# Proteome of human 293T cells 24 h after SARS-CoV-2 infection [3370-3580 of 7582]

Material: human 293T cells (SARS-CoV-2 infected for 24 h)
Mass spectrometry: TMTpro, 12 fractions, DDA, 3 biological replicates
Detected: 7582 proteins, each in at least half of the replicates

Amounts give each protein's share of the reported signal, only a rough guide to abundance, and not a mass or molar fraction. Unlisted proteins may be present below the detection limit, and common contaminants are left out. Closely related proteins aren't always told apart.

| rank | gene | protein id | protein | abundance (ppm) |
| --- | --- | --- | --- | --- |
| 3370 | MPP1 | Q00013 | 55 kDa erythrocyte membrane protein | 30 |
| 3371 | WASF2 | Q9Y6W5 | Actin-binding protein WASF2 | 30 |
| 3372 | CHMP6 | Q96FZ7 | Charged multivesicular body protein 6 | 30 |
| 3373 | SLU7 | O95391 | Pre-mRNA-splicing factor SLU7 | 30 |
| 3374 | RIPK1 | Q13546 | Receptor-interacting serine/threonine-protein kinase 1 | 30 |
| 3375 | WWC2 | Q6AWC2 | Protein WWC2 | 30 |
| 3376 | RAB5A | P20339 | Ras-related protein Rab-5A | 30 |
| 3377 | CHEK1 | O14757 | Serine/threonine-protein kinase Chk1 | 30 |
| 3378 | MRPL20 | Q9BYC9 | Large ribosomal subunit protein bL20m | 30 |
| 3379 | CRYZL1 | O95825 | Quinone oxidoreductase-like protein 1 | 30 |
| 3380 | PURB | Q96QR8 | Transcriptional regulator protein Pur-beta | 30 |
| 3381 | RPAP1 | Q9BWH6 | RNA polymerase II-associated protein 1 | 30 |
| 3382 | TAB1 | Q15750 | TGF-beta-activated kinase 1 and MAP3K7-binding protein 1 | 30 |
| 3383 | LMAN2L | Q9H0V9 | VIP36-like protein | 30 |
| 3384 | CCDC59 | Q9P031 | Thyroid transcription factor 1-associated protein 26 | 30 |
| 3385 | CRLF3 | Q8IUI8 | Cytokine receptor-like factor 3 | 30 |
| 3386 | NEMP1 | O14524 | Nuclear envelope integral membrane protein 1 | 30 |
| 3387 | MAN1B1 | Q9UKM7 | Endoplasmic reticulum mannosyl-oligosaccharide 1,2-alpha-mannosidase | 30 |
| 3388 | CD59 | P13987 | CD59 glycoprotein | 30 |
| 3389 | EPN1 | Q9Y6I3 | Epsin-1 | 30 |
| 3390 | MRPL30 | Q8TCC3 | Large ribosomal subunit protein uL30m | 30 |
| 3391 | GJA1 | P17302 | Gap junction alpha-1 protein | 30 |
| 3392 | B4GAT1 | O43505 | Beta-1,4-glucuronyltransferase 1 | 30 |
| 3393 | COG3 | Q96JB2 | Conserved oligomeric Golgi complex subunit 3 | 30 |
| 3394 | DCAF16 | Q9NXF7 | DDB1- and CUL4-associated factor 16 | 30 |
| 3395 | ARMH3 | Q5T2E6 | Armadillo-like helical domain-containing protein 3 | 30 |
| 3396 | CRAT | P43155 | Carnitine O-acetyltransferase | 30 |
| 3397 | CHEK2 | O96017 | Serine/threonine-protein kinase Chk2 | 30 |
| 3398 | NOL12 | Q9UGY1 | Nucleolar protein 12 | 30 |
| 3399 | ANXA3 | P12429 | Annexin A3 | 30 |
| 3400 | SPATS2 | Q86XZ4 | Spermatogenesis-associated serine-rich protein 2 | 30 |
| 3401 | AKAP17A | Q02040 | A-kinase anchor protein 17A | 30 |
| 3402 | RIOK1 | Q9BRS2 | Serine/threonine-protein kinase RIO1 | 30 |
| 3403 | DTD1 | Q8TEA8 | D-aminoacyl-tRNA deacylase 1 | 30 |
| 3404 | ENPP1 | P22413 | Ectonucleotide pyrophosphatase/phosphodiesterase family member 1 | 29 |
| 3405 | ISCA1 | Q9BUE6 | Iron-sulfur cluster assembly 1 homolog, mitochondrial | 29 |
| 3406 | CHD3 | Q12873 | Chromodomain-helicase-DNA-binding protein 3 | 29 |
| 3407 | NIPSNAP3A | Q9UFN0 | Protein NipSnap homolog 3A | 29 |
| 3408 | CETN3 | O15182 | Centrin-3 | 29 |
| 3409 | AGT | P01019 | Angiotensinogen | 29 |
| 3410 | MT-CO1 | P00395 | Cytochrome c oxidase subunit 1 | 29 |
| 3411 | TMEM11 | P17152 | Transmembrane protein 11, mitochondrial | 29 |
| 3412 | PAH | P00439 | Phenylalanine-4-hydroxylase | 29 |
| 3413 | POP7 | O75817 | Ribonuclease P protein subunit p20 | 29 |
| 3414 | SLC20A1 | Q8WUM9 | Sodium-dependent phosphate transporter 1 | 29 |
| 3415 | GYG1 | P46976 | Glycogenin-1 | 29 |
| 3416 | PANK4 | Q9NVE7 | 4'-phosphopantetheine phosphatase | 29 |
| 3417 | PPCS | Q9HAB8 | Phosphopantothenate--cysteine ligase | 29 |
| 3418 | TRMT112 | Q9UI30 | Multifunctional methyltransferase subunit TRM112-like protein | 29 |
| 3419 | DAD1 | P61803 | Dolichyl-diphosphooligosaccharide--protein glycosyltransferase subunit DAD1 | 29 |
| 3420 | EP400 | Q96L91 | E1A-binding protein p400 | 29 |
| 3421 | OXSM | Q9NWU1 | 3-oxoacyl-[acyl-carrier-protein] synthase, mitochondrial | 29 |
| 3422 | FHOD1 | Q9Y613 | FH1/FH2 domain-containing protein 1 | 29 |
| 3423 | MEPCE | Q7L2J0 | 7SK snRNA methylphosphate capping enzyme | 29 |
| 3424 | CNOT10 | Q9H9A5 | CCR4-NOT transcription complex subunit 10 | 29 |
| 3425 | ZNHIT6 | Q9NWK9 | Box C/D snoRNA protein 1 | 29 |
| 3426 | LRRFIP2 | Q9Y608 | Leucine-rich repeat flightless-interacting protein 2 | 29 |
| 3427 | SBF1 | O95248 | Myotubularin-related protein 5 | 29 |
| 3428 | MAP2K4 | P45985 | Dual specificity mitogen-activated protein kinase kinase 4 | 29 |
| 3429 | BCR | P11274 | Breakpoint cluster region protein | 29 |
| 3430 | APOOL | Q6UXV4 | MICOS complex subunit MIC27 | 29 |
| 3431 | CDK5RAP2 | Q96SN8 | CDK5 regulatory subunit-associated protein 2 | 29 |
| 3432 | PHC2 | Q8IXK0 | Polyhomeotic-like protein 2 | 29 |
| 3433 | TCF25 | Q9BQ70 | Ribosome quality control complex subunit TCF25 | 29 |
| 3434 | GNE | Q9Y223 | Bifunctional UDP-N-acetylglucosamine 2-epimerase/N-acetylmannosamine kinase | 29 |
| 3435 | MRPL50 | Q8N5N7 | Large ribosomal subunit protein mL50 | 29 |
| 3436 | ASPSCR1 | Q9BZE9 | Tether containing UBX domain for GLUT4 | 29 |
| 3437 | PRKCD | Q05655 | Protein kinase C delta type | 29 |
| 3438 | KIF3B | O15066 | Kinesin-like protein KIF3B | 29 |
| 3439 | QNG1 | Q5T6V5 | Queuosine 5'-phosphate N-glycosylase/hydrolase | 29 |
| 3440 | COX14 | Q96I36 | Cytochrome c oxidase assembly protein COX14 | 29 |
| 3441 | HMMR | O75330 | Hyaluronan mediated motility receptor | 29 |
| 3442 | SLC39A7 | Q92504 | Zinc transporter SLC39A7 | 29 |
| 3443 | CHD7 | Q9P2D1 | Chromodomain-helicase-DNA-binding protein 7 | 29 |
| 3444 | PTK2 | Q05397 | Focal adhesion kinase 1 | 28 |
| 3445 | GTPBP3 | Q969Y2 | 5-taurinomethyluridine-[tRNA] synthase subunit GTPB3, mitochondrial | 28 |
| 3446 | ATP5MK | Q96IX5 | ATP synthase F(0) complex subunit k, mitochondrial | 28 |
| 3447 | TMEM147 | Q9BVK8 | BOS complex subunit TMEM147 | 28 |
| 3448 | NSD1 | Q96L73 | Histone-lysine N-methyltransferase, H3 lysine-36 specific | 28 |
| 3449 | DNAJB12 | Q9NXW2 | DnaJ homolog subfamily B member 12 | 28 |
| 3450 | ELP6 | Q0PNE2 | Elongator complex protein 6 | 28 |
| 3451 | PPP6R2 | O75170 | Serine/threonine-protein phosphatase 6 regulatory subunit 2 | 28 |
| 3452 | GPAA1 | O43292 | GPI-anchor transamidase component GPAA1 | 28 |
| 3453 | SPG21 | Q9NZD8 | Maspardin | 28 |
| 3454 | SDF2 | Q99470 | Stromal cell-derived factor 2 | 28 |
| 3455 | AGPAT2 | O15120 | 1-acyl-sn-glycerol-3-phosphate acyltransferase beta | 28 |
| 3456 | CDK6 | Q00534 | Cyclin-dependent kinase 6 | 28 |
| 3457 | NDUFB7 | P17568 | NADH dehydrogenase [ubiquinone] 1 beta subcomplex subunit 7 | 28 |
| 3458 | PRKAA1 | Q13131 | 5'-AMP-activated protein kinase catalytic subunit alpha-1 | 28 |
| 3459 | NFKB1 | P19838 | Nuclear factor NF-kappa-B p105 subunit | 28 |
| 3460 | NSUN5 | Q96P11 | 28S rRNA (cytosine-C(5))-methyltransferase | 28 |
| 3461 | SPDL1 | Q96EA4 | Protein Spindly | 28 |
| 3462 | LYRM4 | Q9HD34 | LYR motif-containing protein 4 | 28 |
| 3463 | FKBP1A | P62942 | Peptidyl-prolyl cis-trans isomerase FKBP1A | 28 |
| 3464 | GATM | P50440 | Glycine amidinotransferase, mitochondrial | 28 |
| 3465 | ATP6V0A2 | Q9Y487 | V-type proton ATPase 116 kDa subunit a 2 | 28 |
| 3466 | TAOK2 | Q9UL54 | Serine/threonine-protein kinase TAO2 | 28 |
| 3467 | CNOT11 | Q9UKZ1 | CCR4-NOT transcription complex subunit 11 | 28 |
| 3468 | GPATCH8 | Q9UKJ3 | G patch domain-containing protein 8 | 28 |
| 3469 | NT5C | Q8TCD5 | 5'(3')-deoxyribonucleotidase, cytosolic type | 28 |
| 3470 | EMC2 | Q15006 | ER membrane protein complex subunit 2 | 28 |
| 3471 | SCO2 | O43819 | Protein SCO2 homolog, mitochondrial | 28 |
| 3472 | RAI1 | Q7Z5J4 | Retinoic acid-induced protein 1 | 28 |
| 3473 | ASCC1 | Q8N9N2 | Activating signal cointegrator 1 complex subunit 1 | 28 |
| 3474 | HIP1 | O00291 | Huntingtin-interacting protein 1 | 28 |
| 3475 | PFDN1 | O60925 | Prefoldin subunit 1 | 28 |
| 3476 | WAC | Q9BTA9 | WW domain-containing adapter protein with coiled-coil | 28 |
| 3477 | APP | P05067 | Amyloid-beta precursor protein | 28 |
| 3478 | MT-ATP6 | P00846 | ATP synthase F(0) complex subunit a | 28 |
| 3479 | BAG3 | O95817 | BAG family molecular chaperone regulator 3 | 28 |
| 3480 | RAP1GDS1 | P52306 | Rap1 GTPase-GDP dissociation stimulator 1 | 28 |
| 3481 | EIF4ENIF1 | Q9NRA8 | Eukaryotic translation initiation factor 4E transporter | 28 |
| 3482 | PUDP | Q08623 | Pseudouridine-5'-phosphatase | 28 |
| 3483 | CDC42EP1 | Q00587 | Cdc42 effector protein 1 | 28 |
| 3484 | SMAP1 | Q8IYB5 | Stromal membrane-associated protein 1 | 28 |
| 3485 | DNAJC16 | Q9Y2G8 | DnaJ homolog subfamily C member 16 | 28 |
| 3486 | TRAPPC6B | Q86SZ2 | Trafficking protein particle complex subunit 6B | 28 |
| 3487 | XRCC4 | Q13426 | DNA repair protein XRCC4 | 28 |
| 3488 | PBXIP1 | Q96AQ6 | Pre-B-cell leukemia transcription factor-interacting protein 1 | 28 |
| 3489 | TMEM161A | Q9NX61 | Transmembrane protein 161A | 28 |
| 3490 | MTA3 | Q9BTC8 | Metastasis-associated protein MTA3 | 28 |
| 3491 | BPHL | Q86WA6 | Serine hydrolase BPHL | 27 |
| 3492 | MCM3AP | O60318 | Germinal-center associated nuclear protein | 27 |
| 3493 | MAP3K20 | Q9NYL2 | Mitogen-activated protein kinase kinase kinase 20 | 27 |
| 3494 | MTR | Q99707 | Methionine synthase | 27 |
| 3495 | TUBB3 | Q13509 | Tubulin beta-3 chain | 27 |
| 3496 | NUDT1 | P36639 | Oxidized purine nucleoside triphosphate hydrolase | 27 |
| 3497 | COG5 | Q9UP83 | Conserved oligomeric Golgi complex subunit 5 | 27 |
| 3498 | ARL5B | Q96KC2 | ADP-ribosylation factor-like protein 5B | 27 |
| 3499 | PPP1R9B | Q96SB3 | Neurabin-2 | 27 |
| 3500 | GDPD1 | Q8N9F7 | Lysophospholipase D GDPD1 | 27 |
| 3501 | FARS2 | O95363 | Phenylalanine--tRNA ligase, mitochondrial | 27 |
| 3502 | TMEM167A | Q8TBQ9 | Protein kish-A | 27 |
| 3503 | MNAT1 | P51948 | CDK-activating kinase assembly factor MAT1 | 27 |
| 3504 | ASAH1 | Q13510 | Acid ceramidase | 27 |
| 3505 | RELA | Q04206 | Transcription factor p65 | 27 |
| 3506 | BCAP29 | Q9UHQ4 | B-cell receptor-associated protein 29 | 27 |
| 3507 | NRM | Q8IXM6 | Nurim | 27 |
| 3508 | DPH2 | Q9BQC3 | 2-(3-amino-3-carboxypropyl)histidine synthase subunit 2 | 27 |
| 3509 | GNAI2 | P04899 | Guanine nucleotide-binding protein G(i) subunit alpha-2 | 27 |
| 3510 | UBE2R2 | Q712K3 | Ubiquitin-conjugating enzyme E2 R2 | 27 |
| 3511 | PARD6B | Q9BYG5 | Partitioning defective 6 homolog beta | 27 |
| 3512 | MED24 | O75448 | Mediator of RNA polymerase II transcription subunit 24 | 27 |
| 3513 | DNAJC17 | Q9NVM6 | DnaJ homolog subfamily C member 17 | 27 |
| 3514 | KIF13B | Q9NQT8 | Kinesin-like protein KIF13B | 27 |
| 3515 | THNSL1 | Q8IYQ7 | Threonine synthase-like 1 | 27 |
| 3516 | MINPP1 | Q9UNW1 | Multiple inositol polyphosphate phosphatase 1 | 27 |
| 3517 | NME3 | Q13232 | Nucleoside diphosphate kinase 3 | 27 |
| 3518 | DPP4 | P27487 | Dipeptidyl peptidase 4 | 27 |
| 3519 | DIAPH3 | Q9NSV4 | Protein diaphanous homolog 3 | 27 |
| 3520 | APOL2 | Q9BQE5 | Apolipoprotein L2 | 27 |
| 3521 | CDK7 | P50613 | Cyclin-dependent kinase 7 | 27 |
| 3522 | GLE1 | Q53GS7 | mRNA export factor GLE1 | 27 |
| 3523 | TAF2 | Q6P1X5 | Transcription initiation factor TFIID subunit 2 | 27 |
| 3524 | PARP2 | Q9UGN5 | Poly [ADP-ribose] polymerase 2 | 27 |
| 3525 | PSMG2 | Q969U7 | Proteasome assembly chaperone 2 | 27 |
| 3526 | POLR3E | Q9NVU0 | DNA-directed RNA polymerase III subunit RPC5 | 27 |
| 3527 | KHDRBS3 | O75525 | KH domain-containing, RNA-binding, signal transduction-associated protein 3 | 27 |
| 3528 | ZNF768 | Q9H5H4 | Zinc finger protein 768 | 27 |
| 3529 | FOXK1 | P85037 | Forkhead box protein K1 | 27 |
| 3530 | TIMM29 | Q9BSF4 | Mitochondrial import inner membrane translocase subunit Tim29 | 26 |
| 3531 | OTUD4 | Q01804 | OTU domain-containing protein 4 | 26 |
| 3532 | AGO2 | Q9UKV8 | Protein argonaute-2 | 26 |
| 3533 | NOMO2 | Q5JPE7 | BOS complex subunit NOMO2 | 26 |
| 3534 | GPATCH11 | Q8N954 | G patch domain-containing protein 11 | 26 |
| 3535 | MYO1E | Q12965 | Unconventional myosin-Ie | 26 |
| 3536 | INTS7 | Q9NVH2 | Integrator complex subunit 7 | 26 |
| 3537 | COQ5 | Q5HYK3 | 2-methoxy-6-polyprenyl-1,4-benzoquinol methylase, mitochondrial | 26 |
| 3538 | SLC39A10 | Q9ULF5 | Zinc transporter ZIP10 | 26 |
| 3539 | ATG4B | Q9Y4P1 | Cysteine protease ATG4B | 26 |
| 3540 | PHYH | O14832 | Phytanoyl-CoA dioxygenase, peroxisomal | 26 |
| 3541 | ADPRS | Q9NX46 | ADP-ribosylhydrolase ARH3 | 26 |
| 3542 | PLCB3 | Q01970 | 1-phosphatidylinositol 4,5-bisphosphate phosphodiesterase beta-3 | 26 |
| 3543 | PPM1B | O75688 | Protein phosphatase 1B | 26 |
| 3544 | TERF2 | Q15554 | Telomeric repeat-binding factor 2 | 26 |
| 3545 | CLN5 | O75503 | Bis(monoacylglycero)phosphate synthase CLN5 | 26 |
| 3546 | YIPF4 | Q9BSR8 | Protein YIPF4 | 26 |
| 3547 | RBM5 | P52756 | RNA-binding protein 5 | 26 |
| 3548 | ITGA5 | P08648 | Integrin alpha-5 | 26 |
| 3549 | GHDC | Q8N2G8 | GH3 domain-containing protein | 26 |
| 3550 | SDC1 | P18827 | Syndecan-1 | 26 |
| 3551 | VPS53 | Q5VIR6 | Vacuolar protein sorting-associated protein 53 homolog | 26 |
| 3552 | HAUS4 | Q9H6D7 | HAUS augmin-like complex subunit 4 | 26 |
| 3553 | SLC35F6 | Q8N357 | Solute carrier family 35 member F6 | 26 |
| 3554 | CHMP3 | Q9Y3E7 | Charged multivesicular body protein 3 | 26 |
| 3555 | NUF2 | Q9BZD4 | Kinetochore protein Nuf2 | 26 |
| 3556 | TBC1D9B | Q66K14 | TBC1 domain family member 9B | 26 |
| 3557 | TARBP2 | Q15633 | RISC-loading complex subunit TARBP2 | 26 |
| 3558 | ABHD16A | O95870 | Phosphatidylserine lipase ABHD16A | 26 |
| 3559 | NEK9 | Q8TD19 | Serine/threonine-protein kinase Nek9 | 26 |
| 3560 | GNG5 | P63218 | Guanine nucleotide-binding protein G(I)/G(S)/G(O) subunit gamma-5 | 26 |
| 3561 | EHBP1 | Q8NDI1 | EH domain-binding protein 1 | 26 |
| 3562 | MAP4K5 | Q9Y4K4 | Mitogen-activated protein kinase kinase kinase kinase 5 | 26 |
| 3563 | ABCB1 | P08183 | ATP-dependent translocase ABCB1 | 26 |
| 3564 | OSBPL9 | Q96SU4 | Oxysterol-binding protein-related protein 9 | 26 |
| 3565 | IFT27 | Q9BW83 | Intraflagellar transport protein 27 homolog | 26 |
| 3566 | GRIPAP1 | Q4V328 | GRIP1-associated protein 1 | 26 |
| 3567 | TBC1D10B | Q4KMP7 | TBC1 domain family member 10B | 26 |
| 3568 | MRPL43 | Q8N983 | Large ribosomal subunit protein mL43 | 26 |
| 3569 | AGPAT1 | Q99943 | 1-acyl-sn-glycerol-3-phosphate acyltransferase alpha | 26 |
| 3570 | ARHGAP35 | Q9NRY4 | Rho GTPase-activating protein 35 | 26 |
| 3571 | GTF2A2 | P52657 | Transcription initiation factor IIA subunit 2 | 26 |
| 3572 | MRPL24 | Q96A35 | Large ribosomal subunit protein uL24m | 26 |
| 3573 | IQGAP3 | Q86VI3 | Ras GTPase-activating-like protein IQGAP3 | 26 |
| 3574 | DBR1 | Q9UK59 | Lariat debranching enzyme | 26 |
| 3575 | USE1 | Q9NZ43 | Vesicle transport protein USE1 | 26 |
| 3576 | PGGT1B | P53609 | Geranylgeranyl transferase type-1 subunit beta | 26 |
| 3577 | VTI1A | Q96AJ9 | Vesicle transport through interaction with t-SNAREs homolog 1A | 26 |
| 3578 | PODXL | O00592 | Podocalyxin | 26 |
| 3579 | MDK | P21741 | Midkine | 26 |
| 3580 | PI4KB | Q9UBF8 | Phosphatidylinositol 4-kinase beta | 26 |